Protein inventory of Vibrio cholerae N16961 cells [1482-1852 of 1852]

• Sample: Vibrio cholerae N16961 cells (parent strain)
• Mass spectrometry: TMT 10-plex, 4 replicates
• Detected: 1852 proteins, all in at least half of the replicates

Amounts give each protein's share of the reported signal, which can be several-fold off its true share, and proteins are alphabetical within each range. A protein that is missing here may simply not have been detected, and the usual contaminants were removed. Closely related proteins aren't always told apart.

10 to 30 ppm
cap2 (ATP-dependent ubiquitin transferase-like protein Cap2); ccmA (Cytochrome c biogenesis ATP-binding export protein CcmA); cmoA (Carboxy-S-adenosyl-L-methionine synthase); cobQ (Cobyric acid synthase); copA (Copper-exporting P-type ATPase); cqsA (CAI-1 autoinducer synthase); cysZ (Sulfate transporter CysZ); dns (Extracellular deoxyribonuclease); dsbD (Thiol:disulfide interchange protein DsbD); fruB (Multiphosphoryl transfer protein); ftsE (Cell division ATP-binding protein FtsE); hisD (Histidinol dehydrogenase); hisG (ATP phosphoribosyltransferase); hlyU (Transcriptional activator HlyU); infA (Translation initiation factor IF-1); lnt (Apolipoprotein N-acyltransferase); lolD (Lipoprotein-releasing system ATP-binding protein LolD); menF (Isochorismate synthase MenF); metI (Probable D-methionine transport system permease protein MetI); mltG (Endolytic murein transglycosylase); murB (UDP-N-acetylenolpyruvoylglucosamine reductase).
murG (UDP-N-acetylglucosamine--N-acetylmuramyl-(pentapeptide) pyrophosphoryl-undecaprenol N-acetylglucosamine transferase); mutH (DNA mismatch repair protein MutH); nadA (Quinolinate synthase); nagB (Glucosamine-6-phosphate deaminase); orn (Oligoribonuclease); pdxH (Pyridoxine/pyridoxamine 5'-phosphate oxidase); phrA (Deoxyribodipyrimidine photo-lyase); plsX (Phosphate acyltransferase); prmA (Ribosomal protein L11 methyltransferase); proQ (RNA chaperone ProQ); recD (RecBCD enzyme subunit RecD); rep (ATP-dependent DNA helicase Rep); rimI ([Ribosomal protein S18]-alanine N-acetyltransferase); rmuC (DNA recombination protein RmuC homolog); rpmE2 (Large ribosomal subunit protein bL31B); rraB (Regulator of ribonuclease activity B); rsgA (Small ribosomal subunit biogenesis GTPase RsgA); rsuA (Ribosomal small subunit pseudouridine synthase A); sbcD (Nuclease SbcCD subunit D); tatA (Sec-independent protein translocase protein TatA); thiI (tRNA sulfurtransferase).
tilS (tRNA(Ile)-lysidine synthase); tmcA (tRNA(Met) cytidine acetyltransferase TmcA); torD (Chaperone protein TorD); trmD (tRNA (guanine-N(1)-)-methyltransferase); trmJ (tRNA (cytidine/uridine-2'-O-)-methyltransferase TrmJ); truA (tRNA pseudouridine synthase A); tyrS1 (Tyrosine--tRNA ligase 1); VC_0058 (Carbonic anhydrase, family 3); VC_0071 (Transcriptional regulator AsnC); VC_0080 (Oxidoreductase); VC_0106 (N-acetyltransferase domain-containing protein); VC_0117 (HemY protein); VC_0146 (Ribosomal RNA small subunit methyltransferase D); VC_0174 (SPOR domain-containing protein); VC_0196 (DNA helicase); VC_0223 (ADP-heptose--LPS heptosyltransferase II, putative); VC_0225 (Lipopolysaccharide biosynthesis protein, putative); VC_0238 (Transferase, hexapeptide repeat family); VC_0256 (Transposase OrfAB, subunit A); VC_0264 (Metallo-beta-lactamase family protein RNA-specific); VC_0271 (Hemolysin).
VC_0303 (Histidine kinase); VC_0334 (Acetyltransferase); VC_0381 (Uncharacterized protein); VC_0404 (MSHA biogenesis protein MshN); VC_0408 (MSHA pilin protein MshB); VC_0412 (MSHA biogenesis protein MshO); VC_0428 (Universal stress protein); VC_0440 (Dihydrofolate reductase); VC_0450 (Membrane-bound lytic murein transglycosylase C); VC_0451 (Probable Fe(2+)-trafficking protein); VC_0542 (CinA-related protein); VC_0601 (ATP-dependent helicase HrpB); VC_0610 (Iron(III) ABC transporter, ATP-binding protein); VC_0615 (Endoglucanase-related protein); VC_0700 (Soluble lytic murein transglycosylase); VC_0721 (Phosphate-binding protein); VC_0725 (Phosphate transport system permease protein PstA); VC_0787 (Transcriptional regulator, LysR family); VC_0799 (Citrate lyase alpha chain); VC_0841 (Accessory colonization factor AcfC); VC_0893 (Chemotaxis protein PomB).
VC_0901 (TPR-repeat-containing protein); VC_0926 (Aspartate-semialdehyde dehydrogenase); VC_0937 (Exopolysaccharide biosynthesis protein, putative); VC_0973 (Lipoprotein); VC_1044 (DUF3379 domain-containing protein); VC_1048 (Putative NAD(P)H nitroreductase); VC_1103 (ABC transporter, ATP-binding protein); VC_1108 (Replication-associated recombination protein A); VC_1122 (Cyclopropane-fatty-acyl-phospholipid synthase); VC_1125 (Lipoprotein); VC_1157 (Response regulator); VC_1183 (Agglutination protein); VC_1196 (DUF2786 domain-containing protein); VC_1278 (Transcriptional regulator, MarR family); VC_1284 (6-phospho-beta-glucosidase); VC_1299 (6-carboxy-5,6,7,8-tetrahydropterin synthase); VC_1339 (AcnD-accessory protein PrpF); VC_1348 (Probable cyclic di-GMP phosphodiesterase VC_1348); VC_1367 (GGDEF family protein); VC_1370 (GGDEF family protein); VC_1373 (DnaK-related protein).
VC_1390 (Transcriptional regulator, LysR family); VC_1407 (ATP-dependent RNA helicase RhlE); VC_1409 (Multidrug resistance protein, putative); VC_1499 (ABC transporter, ATP-binding protein); VC_1511 (Formate dehydrogenase, cytochrome B556 subunit); VC_1521 (Histidine kinase); VC_1561 (Transcriptional regulator, LysR family); VC_1563 (HlyD_D23 domain-containing protein); VC_1604 (Transcriptional regulatory protein); VC_1630 (ABC transporter, ATP-binding protein); VC_1632 (NAD(P)-bd_dom domain-containing protein); VC_1649 (Trypsin, putative); VC_1652 (Response regulator VieA); VC_1653 (Phosphorelay protein LuxU); VC_1678 (Phage shock protein A); VC_1679 (Psp operon transcriptional activator); VC_1681 (Peptide ABC transporter, permease protein); VC_1690 (Alpha-1,6-galactosidase, putative); VC_1697 (NAD(P)-bd_dom domain-containing protein); VC_1746 (Transcriptional regulator, TetR family); VC_1751 (Small-conductance mechanosensitive channel).
VC_1766 (DUF262 domain-containing protein); VC_1770 (Uncharacterized protein); VC_1772 (WYL domain-containing protein); VC_1817 (Sigma-54 dependent transcriptional regulator); VC_1821 (PTS system, fructose-specific IIBC component); VC_1822 (PTS system, fructose-specific IIABC component); VC_1823 (PTS system, fructose-specific IIB component); VC_1825 (Transcriptional regulator); VC_1843 (Cytochrome d ubiquinol oxidase, subunit II); VC_1857 (Primosomal replication protein N); VC_1865 (Integral membrane protein); VC_1869 (Pyruvate formate-lyase-activating enzyme); VC_1884 (Lipoprotein-releasing system transmembrane protein lolC); VC_1889 (Ribosomal-protein-serine acetyltransferase, putative); VC_1926 (C4-dicarboxylate transport transcriptional regulatory protein); VC_1951 (Cytochrome c-type protein); VC_1977 (Aspartate aminotransferase, putative); VC_1987 (Outer membrane lipoprotein Slp, putative); VC_2080 (Transcriptional regulator, AraC/XylS family); VC_2164 (Putative beta-barrel assembly-enhancing protease); VC_2166 (Trp repressor-binding protein).
VC_2172 (Cys-tRNA(Pro)/Cys-tRNA(Cys) deacylase); VC_2191 (Flagellar hook-associated protein 1); VC_2285 (GGDEF family protein); VC_2286 (Methyl-accepting chemotaxis protein); VC_2335 (GGACT domain-containing protein); VC_2336 (Methionyl-tRNA synthetase-related protein); VC_2416 (2`,3`-cyclic-nucleotide 2`-phosphodiesterase, putative); VC_2417 (Single-stranded-DNA-specific exonuclease RecJ); VC_2442 (Phosphate transporter); VC_2444 (General secretion pathway protein B, putative); VC_2456 (Porin domain-containing protein); VC_2467 (RNA polymerase sigma-E factor); VC_2475 (UbiH protein); VC_2478 (Cell division protein ZapA); VC_2499 (Uncharacterized protein); VC_2504 (2-hydroxyacid dehydrogenase family protein); VC_2513 (1-acyl-sn-glycerol-3-phosphate acyltransferase); VC_2534 (Magnesium transporter MgtE); VC_2547 (Translocation and assembly module TamB C-terminal domain-containing protein); VC_2554 (ABC-type antimicrobial peptide transport system, permease component); VC_2666 (Transcriptional regulator).
VC_2692 (Transcriptional regulator CpxR); VC_2696 (FxsA protein); VC_2702 (Transcriptional regulator, LuxR family); VC_2705 (Sodium/solute symporter, putative); VC_2713 (Histidine kinase); VC_2761 (Bcr/CflA family efflux transporter); VC_A0050 (Tetratricopeptide repeat protein); VC_A0072 (Phosphate transport system permease protein PstA); VC_A0099 (Oxidoreductase, Gfo/Idh/MocA family); VC_A0114 (Type VI secretion system baseplate subunit TssK); VC_A0120 (IcmF-related protein); VC_A0165 (GGDEF family protein); VC_A0168 (DUF4381 domain-containing protein); VC_A0172 (VWFA domain-containing protein); VC_A0174 (DUF58 domain-containing protein); VC_A0175 (MoxR-related protein); VC_A0190 (PAS domain-containing protein); VC_A0283 (Uncharacterized protein); VC_A0324 (DNA-damage-inducible protein J); VC_A0345 (DUF1349 domain-containing protein); VC_A0349 (RelB protein).
VC_A0487 (N-acetyltransferase domain-containing protein); VC_A0557 (GGDEF family protein); VC_A0571 (Minor tail protein); VC_A0578 (SgrR family transcriptional regulator); VC_A0593 (Exopolyphosphatase-related protein); VC_A0600 (Repressor protein PhnR, putative); VC_A0627 (rRNA methylase, putative); VC_A0632 (MutT/nudix family protein); VC_A0654 (Sucrose operon repressor ScrR, putative); VC_A0661 (Peptidyl-prolyl cis-trans isomerase); VC_A0697 (Histidine kinase); VC_A0709 (Phosphorelay protein LuxU); VC_A0734 (Outer membrane protein beta-barrel domain-containing protein); VC_A0767 (Transcriptional regulator, TetR family); VC_A0768 (ATP-dependent RNA helicase, DEAD box family); VC_A0781 (Uncharacterized protein); VC_A0798 (CbbY family protein); VC_A0801 (Inosine-guanosine kinase); VC_A0891 (PepSY domain-containing protein); VC_A0917 (Transcriptional regulator, TetR family); VC_A0931 (3'3'-cGAMP-specific phosphodiesterase 3).
VC_A0957 (Malate synthase-related protein); VC_A0965 (GGDEF family protein); VC_A0982 (Transcriptional regulator, LysR family); VC_A0986 (Putative phosphoenolpyruvate synthase regulatory protein); VC_A0988 (Methyl-accepting chemotaxis protein); VC_A0991 (Transcriptional regulator, LysR family); VC_A0993 (N-ethylmaleimide reductase); VC_A0998 (NADH-dependent flavin oxidoreductase, Oye family); VC_A1004 (FAA_hydrolase domain-containing protein); VC_A1024 (DUF3081 domain-containing protein); VC_A1047 (Mannitol operon repressor); VC_A1048 (Oxidoreductase, Gfo/Idh/MocA family); volA (Lysophospholipase VolA); ybeY (Endoribonuclease YbeY); zapD (Cell division protein ZapD); znuC (Zinc import ATP-binding protein ZnuC).

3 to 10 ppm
argP (HTH-type transcriptional regulator ArgP); clpS (ATP-dependent Clp protease adapter protein ClpS); cobB (NAD-dependent protein deacylase); cpdA (3',5'-cyclic adenosine monophosphate phosphodiesterase CpdA); cry2 (Cryptochrome-like protein cry2); edd (Phosphogluconate dehydratase); engB (Probable GTP-binding protein EngB); fabV2 (Enoyl-[acyl-carrier-protein] reductase [NADH] 2); fbpC (Fe(3+) ions import ATP-binding protein FbpC); flaE (Flagellin E); gbpA (GlcNAc-binding protein A); hemH (Ferrochelatase); higB-2 (Toxin HigB-2); ispF (2-C-methyl-D-erythritol 2,4-cyclodiphosphate synthase); miaA (tRNA dimethylallyltransferase); mscL (Large-conductance mechanosensitive channel); msrB (Peptide methionine sulfoxide reductase MsrB).
mtlD (Mannitol-1-phosphate 5-dehydrogenase); nanH (Sialidase); opgH (Glucans biosynthesis glucosyltransferase H); pepT (Peptidase T); priA (Primosomal protein N'); purE (N5-carboxyaminoimidazole ribonucleotide mutase); rcp (Protein Rcp); rhlE (ATP-dependent RNA helicase RhlE); rsmC (Ribosomal RNA small subunit methyltransferase C); rtxA (Multifunctional-autoprocessing repeats-in-toxin); sstT (Serine/threonine transporter SstT); tatB (Sec-independent protein translocase protein TatB); truB (tRNA pseudouridine synthase B); tseL (Toxin TseL); ubiG (Ubiquinone biosynthesis O-methyltransferase); VC_0041 (DUF3157 domain-containing protein); VC_0184 (Core-binding (CB) domain-containing protein).
VC_0200 (Iron(III) compound receptor); VC_0224 (Lipopolysaccharide biosynthesis glycosyltransferase, putative); VC_0300 (Cyclic nucleotide-binding domain-containing protein); VC_0411 (MSHA pilin protein MshD); VC_0514 (Methyl-accepting chemotaxis protein); VC_0661 (tRNA1(Val) (adenine(37)-N6)-methyltransferase); VC_0724 (Phosphate ABC transporter, permease protein); VC_0781 (Transcriptional regulator, LysR family); VC_0863 (Aminobenzoyl-glutamate transport protein); VC_0904 (Zn-ribbon-containing protein); VC_0924 (CapK protein, putative); VC_0982 (Selenoprotein W-related protein); VC_1200 (Trypsin, putative); VC_1206 (Histidine utilization repressor); VC_1264 (Iron-regulated protein A, putative); VC_1290 (DNA polymerase III, epsilon subunit, putative); VC_1301 (Serine transporter).
VC_1309 (Ribosomal-protein-alanine acetyltransferase); VC_1340 (PrpE protein); VC_1413 (Methyl-accepting chemotaxis protein); VC_1429 (Proline and glycine rich transmembrane protein gene in bax); VC_1445 (Histidine kinase); VC_1565 (Outer membrane protein TolC, putative); VC_1589 (Alpha-acetolactate decarboxylase); VC_1628 (CrtC domain-containing protein); VC_1638 (DNA-binding response regulator); VC_1647 (Transport protein); VC_1676 (Phage shock protein C); VC_1711 (UPF0313 protein VC_1711); VC_1760 (Helicase, putative); VC_1768 (Methylase_S domain-containing protein); VC_1798 (Eha protein); VC_1827 (Mannose-6-phosphate isomerase); VC_1882 (Lipoprotein-releasing system transmembrane protein lolE).
VC_2027 (7-methyl-GTP pyrophosphatase); VC_2113 (Transporting ATPase); VC_2190 (Flagellar hook-associated protein FlgL); VC_2198 (Basal-body rod modification protein FlgD); VC_2253 (Putative zinc metalloprotease VC_2253); VC_2334 (Zinc transporter ZntB); VC_2340 (HD-GYP domain-containing protein); VC_2346 (Smp protein, putative); VC_2421 (AmpD protein); VC_2466 (Anti-sigma-E factor RseA); VC_2489 (Transcriptional regulator, TetR family); VC_2520 (ABC transporter, ATP-binding protein); VC_2601 (Sodium-type flagellar protein MotX); VC_2630 (Fimbrial assembly protein); VC_A0049 (GGDEF family protein); VC_A0115 (DotU domain-containing protein); VC_A0119 (ImpA_N domain-containing protein).
VC_A0148 (TagA-related protein); VC_A0171 (VWFA domain-containing protein); VC_A0181 (Mechanosensitive ion channel MscS domain-containing protein); VC_A0208 (Nicotinate-nucleotide adenylyltransferase); VC_A0211 (Histidine kinase); VC_A0238 (Histidine kinase); VC_A0269 (Decarboxylase, group II); VC_A0301 (Oxidoreductase, short-chain dehydrogenase/reductase family); VC_A0322 (Uncharacterized protein); VC_A0425 (Lipoprotein); VC_A0441 (HNH endonuclease); VC_A0497 (DUF4160 domain-containing protein); VC_A0501 (Uncharacterized protein); VC_A0542 (Transcriptional regulator, LysR family); VC_A0558 (Gamma-glutamyltranspeptidase, putative); VC_A0561 (Late competence development protein ComFB); VC_A0630 (D-3-phosphoglycerate dehydrogenase-related protein).
VC_A0704 (Phosphoglycerate transport system transcriptional regulatory protein PgtA); VC_A0720 (Guanylate cyclase-related protein); VC_A0762 (VWFA domain-containing protein); VC_A0778 (AHS2 domain-containing protein); VC_A0818 (Magnesium transporter MgtE, putative); VC_A0851 (HATPase_c domain-containing protein); VC_A0876 (D-serine deaminase activator); VC_A0922 (AraC-type DNA-binding domain-containing protein); VC_A0941 (Acyl-CoA thioester hydrolase-related protein); VC_A0983 (L-lactate permease); VC_A1074 (Transcriptional regulator, AraC/XylS family); VC_A1078 (Transcriptional regulator, LuxR family); viuA (Ferric vibriobactin receptor ViuA); xerC (Tyrosine recombinase XerC).

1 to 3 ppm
cdgJ (Cyclic di-GMP phosphodiesterase CdgJ); cobS (Adenosylcobinamide-GDP ribazoletransferase); hap (Hemagglutinin/proteinase); minE (Cell division topological specificity factor); VC_0694 (Histidine kinase); VC_0732 (Transcriptional regulator, LysR family); VC_0796 ([Citrate [pro-3S]-lyase] ligase); VC_1131 (Na_H_antiporter domain-containing protein); VC_1147 (Iron-containing alcohol dehydrogenase); VC_1211 (EAL family protein); VC_1767 (DUF262 domain-containing protein); VC_1771 (Helicase/UvrB N-terminal domain-containing protein); VC_1840 (4HBT domain-containing protein); VC_2610 (AB hydrolase-1 domain-containing protein); VC_A0048 (GTPase); VC_A0328 (Biphenyl-2,3-diol 1,2-dioxygenase III-related protein); VC_A0498 (Uncharacterized protein); VC_A0655 (Probable sucrose-6-phosphate hydrolase); VC_A0675 (Sensor protein); VC_A0905 (Carbohydrate diacid regulator); VC_A1042 (Ccm2-related protein).

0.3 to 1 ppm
bioB (Biotin synthase); fumC (Fumarate hydratase class II); VC_0809 (SWIM-type domain-containing protein); VC_0873 (Inner membrane protein); VC_1212 (DNA polymerase); VC_A0625 (TonB receptor-related protein); VC_A1098 (ABC transporter, periplasmic substrate-binding protein); vgrG3 (Type VI secretion system spike protein VgrG3).